Title: DG O-40:6

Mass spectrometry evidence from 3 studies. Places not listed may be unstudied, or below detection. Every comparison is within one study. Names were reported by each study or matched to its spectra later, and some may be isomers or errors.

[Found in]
  MIA PaCa-2 cells (Homo sapiens) [1 study]
  cerebral cortex (Mus musculus) [1 study]
  liver (Mus musculus) [1 study]
  heart (Mus musculus) [1 study]

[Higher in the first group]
  cerebral cortex of male C57BL/6J mice | aged (112 weeks) vs young (8 weeks) | 2.5-fold (n=5)
  liver of male C57BL/6J mice | aged (112 weeks) vs young (8 weeks) | 3.5-fold (n=5)